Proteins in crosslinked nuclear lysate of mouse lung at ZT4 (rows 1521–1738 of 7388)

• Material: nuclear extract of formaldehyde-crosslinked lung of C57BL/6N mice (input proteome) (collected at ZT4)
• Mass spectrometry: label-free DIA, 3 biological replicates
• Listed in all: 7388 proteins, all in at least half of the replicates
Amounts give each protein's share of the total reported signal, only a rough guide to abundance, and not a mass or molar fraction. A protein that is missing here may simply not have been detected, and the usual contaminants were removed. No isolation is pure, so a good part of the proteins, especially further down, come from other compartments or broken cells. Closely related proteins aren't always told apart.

rank,gene_name,accession,protein,share (ppm),detected_in
1521,Cryl1,Q99KP3,Lambda-crystallin homolog,77,3/3
1522,Sec24c,G3X972,"Sec24 related gene family, member C (S. cerevisiae)",77,3/3
1523,Pck1,Q9Z2V4,"Phosphoenolpyruvate carboxykinase, cytosolic [GTP]",77,3/3
1524,Sf3a3,Q9D554,Splicing factor 3A subunit 3,77,3/3
1525,Lman2,Q9DBH5,Vesicular integral-membrane protein VIP36,77,3/3
1526,Ddb1,Q3U1J4,DNA damage-binding protein 1,77,3/3
1527,Cbx1,P83917,Chromobox protein homolog 1,77,3/3
1528,Pacsin3,Q99JB8,Protein kinase C and casein kinase II substrate protein 3,77,3/3
1529,Snrpb2,Q9CQI7,U2 small nuclear ribonucleoprotein B'',77,3/3
1530,Atp4a,Q64436,Potassium-transporting ATPase alpha chain 1,77,3/3
1531,Cisd2,Q9CQB5,CDGSH iron-sulfur domain-containing protein 2,77,3/3
1532,Arf6,P62331,ADP-ribosylation factor 6,77,3/3
1533,Baiap2,Q8BKX1,BAR/IMD domain-containing adapter protein 2,76,3/3
1534,Ptgs1,P22437,Prostaglandin G/H synthase 1,76,3/3
1535,H2-Ab1,P14483,"H-2 class II histocompatibility antigen, A beta chain",76,3/3
1536,Lancl1,O89112,Glutathione S-transferase LANCL1,76,3/3
1537,Pdia5,Q921X9,Protein disulfide-isomerase A5,76,3/3
1538,Cep250,Q60952,Centrosome-associated protein CEP250,76,3/3
1539,Sacm1l,Q9EP69,Phosphatidylinositol-3-phosphatase SAC1,76,3/3
1540,Api5,O35841,Apoptosis inhibitor 5,76,3/3
1541,Lamp3,Q7TST5,Lysosome-associated membrane glycoprotein 3,76,3/3
1542,Usp9x,P70398,Ubiquitin carboxyl-terminal hydrolase 9X,76,3/3
1543,Ubr4,A2AN08,E3 ubiquitin-protein ligase UBR4,76,3/3
1544,Ctdsp1,P58466,Carboxy-terminal domain RNA polymerase II polypeptide A small phosphatase 1,76,3/3
1545,Ca2,P00920,Carbonic anhydrase 2,76,3/3
1546,Magi2,Q9WVQ1,"Membrane-associated guanylate kinase, WW and PDZ domain-containing protein 2",75,3/3
1547,Rab21,P35282,Ras-related protein Rab-21,75,3/3
1548,Sumo1,P63166,Small ubiquitin-related modifier 1,75,3/3
1549,Carmil1,Q6EDY6,F-actin-uncapping protein LRRC16A,75,3/3
1550,Ugt1a6,Q64435,UDP-glucuronosyltransferase 1A6,75,3/3
1551,Sgta,Q8BJU0,Small glutamine-rich tetratricopeptide repeat-containing protein alpha,75,3/3
1552,Srsf11,E9Q6E5,"Isoform of Q3UIX4, Serine and arginine-rich splicing factor 11",75,3/3
1553,Slc12a2,P55012,Solute carrier family 12 member 2,75,3/3
1554,Ktn1,Q61595,Kinectin,75,3/3
1555,Gart,Q64737,Trifunctional purine biosynthetic protein adenosine-3,75,3/3
1556,Akr1b7,P21300,Aldo-keto reductase family 1 member B7,75,3/3
1557,Ndufa6,Q9CQZ5,NADH dehydrogenase [ubiquinone] 1 alpha subcomplex subunit 6,75,3/3
1558,Mapk14,P47811,Mitogen-activated protein kinase 14,75,3/3
1559,Dpy30,Q99LT0,Protein dpy-30 homolog,75,3/3
1560,Oxct1,Q9D0K2,"Succinyl-CoA:3-ketoacid coenzyme A transferase 1, mitochondrial",75,3/3
1561,Chordc1,Q9D1P4,Cysteine and histidine-rich domain-containing protein 1,75,3/3
1562,Scrib,Q80U72,Protein scribble homolog,75,3/3
1563,Pah,P16331,Phenylalanine-4-hydroxylase,74,2/3
1564,Rab4b,Q91ZR1,Ras-related protein Rab-4B,74,3/3
1565,G3bp2,P97379,Ras GTPase-activating protein-binding protein 2,74,3/3
1566,Arpc1a,Q9R0Q6,Actin-related protein 2/3 complex subunit 1A,74,3/3
1567,Bag6,Q9Z1R2,Large proline-rich protein BAG6,74,3/3
1568,Ubtf,P25976,Nucleolar transcription factor 1,74,3/3
1569,P4ha1,Q60715,Prolyl 4-hydroxylase subunit alpha-1,74,3/3
1570,Aifm1,Q9Z0X1,"Apoptosis-inducing factor 1, mitochondrial",73,3/3
1571,As3mt,Q91WU5,Arsenite methyltransferase,73,3/3
1572,Srrm1,Q52KI8,Serine/arginine repetitive matrix protein 1,73,3/3
1573,Fubp3,A2AJ72,Far upstream element (FUSE) binding protein 3,73,3/3
1574,Cd2ap,Q9JLQ0,CD2-associated protein,73,3/3
1575,Crat,P47934,Carnitine O-acetyltransferase,73,3/3
1576,Pgm2,Q7TSV4,Phosphopentomutase,73,3/3
1577,Commd5,Q8R395,COMM domain-containing protein 5,73,3/3
1578,Sdcbp,O08992,Syntenin-1,73,3/3
1579,Sytl4,Q9R0Q1,Synaptotagmin-like protein 4,73,3/3
1580,Cab39l,Q9DB16,Calcium-binding protein 39-like,73,3/3
1581,Hopx,Q8R1H0,Homeodomain-only protein,73,3/3
1582,Hcfc1,Q61191,Host cell factor 1,73,3/3
1583,Erap1,Q9EQH2,Endoplasmic reticulum aminopeptidase 1,73,3/3
1584,Aplp2,Q06335,Amyloid beta precursor like protein 2,73,3/3
1585,Txlna,Q6PAM1,Alpha-taxilin,73,3/3
1586,Cndp2,Q9D1A2,Cytosolic non-specific dipeptidase,73,3/3
1587,Ruvbl2,Q9WTM5,RuvB-like 2,73,3/3
1588,Cops4,O88544,COP9 signalosome complex subunit 4,73,3/3
1589,Etfdh,Q921G7,"Electron transfer flavoprotein-ubiquinone oxidoreductase, mitochondrial",73,3/3
1590,Fam91a1,Q3UVG3,Protein FAM91A1,73,3/3
1591,Nup54,Q8BTS4,Nuclear pore complex protein Nup54,73,3/3
1592,Ano6,Q6P9J9,Anoctamin-6,72,3/3
1593,Ilkap,Q8R0F6,Integrin-linked kinase-associated serine/threonine phosphatase 2C,72,3/3
1594,Lsm14a,Q8K2F8,Protein LSM14 homolog A,72,3/3
1595,Sh3glb2,Q8R3V5,Endophilin-B2,72,3/3
1596,Arpc5l,Q9D898,Actin-related protein 2/3 complex subunit 5-like protein,72,3/3
1597,Dst,Q91ZU6,Dystonin,72,3/3
1598,Plscr3,Q9JIZ9,Phospholipid scramblase 3,72,3/3
1599,Atp6v0a4,Q920R6,V-type proton ATPase 116 kDa subunit a 4,72,2/3
1600,Ndufa7,Q9Z1P6,NADH dehydrogenase [ubiquinone] 1 alpha subcomplex subunit 7,72,3/3
1601,Nrp1,P97333,Neuropilin-1,72,3/3
1602,Ndufb9,Q9CQJ8,NADH dehydrogenase [ubiquinone] 1 beta subcomplex subunit 9,72,3/3
1603,Sh3pxd2b,A2AAY5,SH3 and PX domain-containing protein 2B,72,3/3
1604,Vps45,P97390,Vacuolar protein sorting-associated protein 45,72,3/3
1605,Golim4,Q8BXA1,Golgi integral membrane protein 4,72,3/3
1606,Tmx1,Q8VBT0,Thioredoxin-related transmembrane protein 1,72,3/3
1607,Osbp,Q3B7Z2,Oxysterol-binding protein 1,72,3/3
1608,Trip10,Q8CJ53,Cdc42-interacting protein 4,72,3/3
1609,Spcs2,Q9CYN2,Signal peptidase complex subunit 2,72,3/3
1610,Scarb2,O35114,Lysosome membrane protein 2,72,3/3
1611,Ugt2b1,Q8R084,UDP-glucuronosyltransferase,72,3/3
1612,Hrg,Q9ESB3,Histidine-rich glycoprotein,71,3/3
1613,Srp54,P14576,Signal recognition particle subunit SRP54,71,3/3
1614,Cyb5r1,Q9DB73,NADH-cytochrome b5 reductase 1,71,3/3
1615,Ilf3,Q9Z1X4,Interleukin enhancer-binding factor 3,71,3/3
1616,Itm2b,O89051,Integral membrane protein 2B,71,3/3
1617,Macrod1,Q922B1,ADP-ribose glycohydrolase MACROD1,71,3/3
1618,Ddi2,A2ADY9,Protein DDI1 homolog 2,71,3/3
1619,Srrt,Q99MR6,Serrate RNA effector molecule homolog,71,3/3
1620,Etf1,Q8BWY3,Eukaryotic peptide chain release factor subunit 1,71,3/3
1621,Rela,Q04207,Transcription factor p65,71,3/3
1622,Sqstm1,Q64337,Sequestosome-1,71,3/3
1623,Lypla1,P97823,Acyl-protein thioesterase 1,71,3/3
1624,Cdh11,P55288,Cadherin-11,71,3/3
1625,Iars2,Q8BIJ6,"Isoleucine--tRNA ligase, mitochondrial",71,3/3
1626,Rasgrp2,Q9QUG9,RAS guanyl-releasing protein 2,71,3/3
1627,Pdlim3,O70209,PDZ and LIM domain protein 3,71,3/3
1628,Rps15,P62843,Small ribosomal subunit protein uS19,71,3/3
1629,Sec61a1,P61620,Protein transport protein Sec61 subunit alpha isoform 1,71,3/3
1630,Rpl35a,O55142,Large ribosomal subunit protein eL33,71,3/3
1631,Hars1,Q61035,"Histidine--tRNA ligase, cytoplasmic",71,3/3
1632,Rap1gds1,E9Q912,Rap1 GTPase-GDP dissociation stimulator 1,71,3/3
1633,Apobec2,Q9WV35,C->U-editing enzyme APOBEC-2,71,3/3
1634,Plxnb2,B2RXS4,Plexin-B2,70,3/3
1635,Ube2h,P62257,Ubiquitin-conjugating enzyme E2 H,70,3/3
1636,Cbr3,Q8K354,Carbonyl reductase [NADPH] 3,70,3/3
1637,Ak2,Q9WTP6,"Adenylate kinase 2, mitochondrial",70,3/3
1638,Nsfl1c,Q9CZ44,NSFL1 cofactor p47,70,3/3
1639,Gipc1,Q9Z0G0,PDZ domain-containing protein GIPC1,70,3/3
1640,Nagk,Q9QZ08,N-acetyl-D-glucosamine kinase,70,3/3
1641,Pfdn5,Q9WU28,Prefoldin subunit 5,70,3/3
1642,Snrpb,P27048,Small nuclear ribonucleoprotein-associated protein B,70,3/3
1643,Nampt,Q99KQ4,Nicotinamide phosphoribosyltransferase,70,3/3
1644,Acin1,Q9JIX8,Apoptotic chromatin condensation inducer in the nucleus,70,3/3
1645,Rigi,Q6Q899,Antiviral innate immune response receptor RIG-I,70,3/3
1646,Hdac1,O09106,Histone deacetylase 1,70,3/3
1647,Nup88,Q8CEC0,Nuclear pore complex protein Nup88,70,3/3
1648,Ppfibp1,Q8C8U0,Liprin-beta-1,70,3/3
1649,Arhgap31,A6X8Z5,Rho GTPase-activating protein 31,70,3/3
1650,Stx12,Q9ER00,Syntaxin-12,70,3/3
1651,Sgcb,P82349,Beta-sarcoglycan,70,3/3
1652,Eprs1,Q8CGC7,Bifunctional glutamate/proline--tRNA ligase,70,3/3
1653,M6pr,P24668,Cation-dependent mannose-6-phosphate receptor,69,3/3
1654,Nhlrc2,Q8BZW8,NHL repeat-containing protein 2,69,3/3
1655,Pdap1,Q3UHX2,28 kDa heat- and acid-stable phosphoprotein,69,3/3
1656,Rbbp5,Q8BX09,Retinoblastoma-binding protein 5,69,3/3
1657,Apoh,Q01339,Beta-2-glycoprotein 1,69,3/3
1658,Lrrc47,Q505F5,Leucine-rich repeat-containing protein 47,69,3/3
1659,Ergic1,Q9DC16,Endoplasmic reticulum-Golgi intermediate compartment protein 1,69,3/3
1660,Acvrl1,Q61288,Activin receptor type-1-like,69,3/3
1661,Aldh1l1,Q8R0Y6,Cytosolic 10-formyltetrahydrofolate dehydrogenase,69,3/3
1662,Srl,Q7TQ48,Sarcalumenin,69,3/3
1663,Nit1,Q8VDK1,Deaminated glutathione amidase,69,3/3
1664,Ighg2c,A0A0A6YY53,"Isoform of F6TQW2, Immunoglobulin heavy constant gamma 2C",69,3/3
1665,Prorsd1,Q9D820,Prolyl-tRNA synthetase associated domain-containing protein 1,69,3/3
1666,Snrnp40,Q6PE01,U5 small nuclear ribonucleoprotein 40 kDa protein,69,3/3
1667,Smc3,Q9CW03,Structural maintenance of chromosomes protein 3,69,3/3
1668,Vps4a,Q8VEJ9,Vacuolar protein sorting-associated protein 4A,69,3/3
1669,Bola2,Q8BGS2,BolA-like protein 2,69,3/3
1670,Rmdn2,Q8BSE0,Regulator of microtubule dynamics protein 2,69,3/3
1671,Myoz2,Q9JJW5,Myozenin-2,69,3/3
1672,Lrpprc,Q6PB66,"Leucine-rich PPR motif-containing protein, mitochondrial",68,3/3
1673,Chd4,Q6PDQ2,Chromodomain-helicase-DNA-binding protein 4,68,3/3
1674,Atp1a2,Q6PIE5,Sodium/potassium-transporting ATPase subunit alpha-2,68,3/3
1675,Cybc1,Q3TYS2,Cytochrome b-245 chaperone 1,68,3/3
1676,H2-Aa,P14434,"H-2 class II histocompatibility antigen, A-B alpha chain",68,3/3
1677,Col15a1,O35206,Collagen alpha-1(XV) chain,68,3/3
1678,Cops7b,Q8BV13,COP9 signalosome complex subunit 7b,68,3/3
1679,Apool,Q78IK4,MICOS complex subunit Mic27,68,3/3
1680,Rpl32,P62911,Large ribosomal subunit protein eL32,68,3/3
1681,Lamtor3,O88653,Ragulator complex protein LAMTOR3,68,3/3
1682,Numb,Q9QZS3,Protein numb homolog,68,3/3
1683,Tacstd2,Q8BGV3,Tumor-associated calcium signal transducer 2,68,3/3
1684,Rpl18,P35980,Large ribosomal subunit protein eL18,68,3/3
1685,Nup155,Q99P88,Nuclear pore complex protein Nup155,68,3/3
1686,Rpl22,P67984,Large ribosomal subunit protein eL22,68,3/3
1687,Mid1ip1,Q9CQ20,Mid1-interacting protein 1,68,3/3
1688,Raly,Q64012,RNA-binding protein Raly,68,3/3
1689,Cops5,O35864,COP9 signalosome complex subunit 5,68,3/3
1690,Ptk7,Q8BKG3,Inactive tyrosine-protein kinase 7,68,3/3
1691,Actl6a,Q9Z2N8,Actin-like protein 6A,68,3/3
1692,Metap1,Q8BP48,Methionine aminopeptidase 1,68,3/3
1693,Nop2,Q922K7,28S rRNA (cytosine-C(5))-methyltransferase,67,3/3
1694,Erg,P81270,Transcriptional regulator ERG,67,3/3
1695,Septin5,Q9Z2Q6,Septin-5,67,3/3
1696,Sbds,P70122,Ribosome maturation protein SBDS,67,3/3
1697,Ocln,Q61146,Occludin,67,3/3
1698,Csnk1a1,Q8BK63,Casein kinase I isoform alpha,67,3/3
1699,Arf5,P84084,ADP-ribosylation factor 5,67,3/3
1700,Cnp,P16330,"2',3'-cyclic-nucleotide 3'-phosphodiesterase",67,3/3
1701,Vrk1,Q80X41,Serine/threonine-protein kinase VRK1,67,3/3
1702,Acot7,Q91V12,Cytosolic acyl coenzyme A thioester hydrolase,67,3/3
1703,Lyve1,Q8BHC0,Lymphatic vessel endothelial hyaluronic acid receptor 1,67,3/3
1704,Sftpc,P21841,Surfactant protein C,67,3/3
1705,Mgll,O35678,Monoglyceride lipase,67,3/3
1706,Ighm,P01872,Immunoglobulin heavy constant mu,67,3/3
1707,Hoxa5,P09021,Homeobox protein Hox-A5,66,3/3
1708,Ctsa,P16675,Lysosomal protective protein,66,3/3
1709,Zc2hc1a,Q8BJH1,Zinc finger C2HC domain-containing protein 1A,66,3/3
1710,Glyr1,Q922P9,Cytokine-like nuclear factor N-PAC,66,3/3
1711,Mtco2,P00405,Cytochrome c oxidase subunit 2,66,3/3
1712,Pea15,Q62048,Astrocytic phosphoprotein PEA-15,66,3/3
1713,Cherp,Q8CGZ0,Calcium homeostasis endoplasmic reticulum protein,66,3/3
1714,Sf3b4,Q8QZY9,Splicing factor 3B subunit 4,66,3/3
1715,Pfdn6,Q03958,Prefoldin subunit 6,66,3/3
1716,Cpt1b,Q924X2,"Carnitine O-palmitoyltransferase 1, muscle isoform",66,3/3
1717,Myot,Q9JIF9,Myotilin,66,3/3
1718,Nars1,Q8BP47,"Asparagine--tRNA ligase, cytoplasmic",66,3/3
1719,Bclaf1,Q8K019,Bcl-2-associated transcription factor 1,66,3/3
1720,Tmed2,Q9R0Q3,Transmembrane emp24 domain-containing protein 2,66,3/3
1721,Reps2,Q80XA6,RalBP1-associated Eps domain-containing protein 2,66,3/3
1722,Arhgef12,Q8R4H2,Rho guanine nucleotide exchange factor 12,66,3/3
1723,Sh3gl1,Q62419,Endophilin-A2,66,3/3
1724,Mars1,Q68FL6,"Methionine--tRNA ligase, cytoplasmic",65,3/3
1725,Map2k1,P31938,Dual specificity mitogen-activated protein kinase kinase 1,65,3/3
1726,Ap3b1,Q9Z1T1,AP-3 complex subunit beta-1,65,3/3
1727,Fhl3,Q9R059,Four and a half LIM domains protein 3,65,3/3
1728,Pmm2,Q9Z2M7,Phosphomannomutase 2,65,3/3
1729,Camk1,Q91YS8,Calcium/calmodulin-dependent protein kinase type 1,65,3/3
1730,Gopc,Q8BH60,Golgi-associated PDZ and coiled-coil motif-containing protein,65,3/3
1731,Prpf19,Q99KP6,Pre-mRNA-processing factor 19,65,3/3
1732,Ltbp1,Q8CG19,Latent-transforming growth factor beta-binding protein 1,65,3/3
1733,Ero1a,Q8R180,ERO1-like protein alpha,65,3/3
1734,Stt3b,Q3TDQ1,Dolichyl-diphosphooligosaccharide--protein glycosyltransferase subunit STT3B,65,3/3
1735,Tmed4,Q8R1V4,Transmembrane emp24 domain-containing protein 4,65,3/3
1736,Stard13,Q923Q2,StAR-related lipid transfer protein 13,65,3/3
1737,Kdm1a,Q6ZQ88,Lysine-specific histone demethylase 1A,65,3/3
1738,Nudt21,Q9CQF3,Cleavage and polyadenylation specificity factor subunit 5,65,3/3